Anionic small molecules in Syrian hamster cecal contents at room temperature

Cecal contents from Syrian hamsters kept at 22 °C for 7 days were analysed by capillary electrophoresis time-of-flight mass spectrometry in negative ion mode, which detects organic acids, sugar phosphates, nucleotides and bile acids. The cecum hosts dense bacterial fermentation of dietary fibre. The animals were the room-temperature reference in a study linking ambient temperature to microbiota-dependent bile acid production.

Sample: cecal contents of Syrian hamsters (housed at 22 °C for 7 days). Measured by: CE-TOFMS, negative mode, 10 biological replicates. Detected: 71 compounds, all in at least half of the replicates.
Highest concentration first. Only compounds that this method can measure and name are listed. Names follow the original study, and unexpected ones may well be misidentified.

1. Butyric acid
2. Propionic acid
3. Valeric acid
4. Malic acid
5. Succinic acid
6. NAD+
7. Glucose 6-phosphate
8. Azelaic acid
9. Glutaric acid
10. Hexanoic acid
11. 3-Phenylpropionic acid
12. Lactic acid
13. N-Acetylglutamic acid
14. Isovaleric acid
15. Glycerol 3-phosphate
16. UMP
17. AMP
18. 2-Hydroxyglutaric acid
19. Cholic acid
20. UDP-N-acetylglucosamine
21. 3-(4-Hydroxyphenyl)propionic acid
22. Sedoheptulose 7-phosphate
23. Fructose 6-phosphate
24. Isobutyryl-CoA
25. N-Acetylglucosamine 1-phosphate
26. N-Acetylaspartic acid
27. Acetyl-CoA
28. Fumaric acid
29. 3-Phosphoglyceric acid
30. Ribulose 5-phosphate
31. UDP-glucose
32. Nicotinic acid
33. ADP
34. Glucose 1-phosphate
35. O-Phosphoserine
36. 6-Hydroxyhexanoic acid
37. Phosphoenolpyruvic acid
38. FAD
39. CMP
40. Dodecanedioic acid
41. Glycocholic acid
42. Pimelic acid
43. Sebacic acid
44. Malonic acid
45. Lauric acid
46. Citric acid
47. IMP
48. Quinic acid
49. dTMP
50. N-Acetylglucosamine 6-phosphate
51. UDP
52. NADP+
53. Cysteic acid
54. GMP
55. Adenylosuccinic acid
56. Citramalic acid
57. ATP
58. ADP-ribose
59. 2-Isopropylmalic acid
60. N-Acetylmuramic acid
61. 4-Pyridoxic acid
62. dTDP
63. Pantothenic acid
64. UDP-glucuronic acid
65. ADP-glucose
66. N-Acetylmethionine
67. CDP
68. XMP
69. Taurocholic acid
70. N1,N8-Diacetylspermidine
71. NADH

Butyrate and propionate lead the list, with valerate, isovalerate and hexanoate further down, all products of bacterial fermentation of fibre and amino acids. Cholic acid and smaller amounts of glycocholic and taurocholic acid reflect bile reaching the cecum.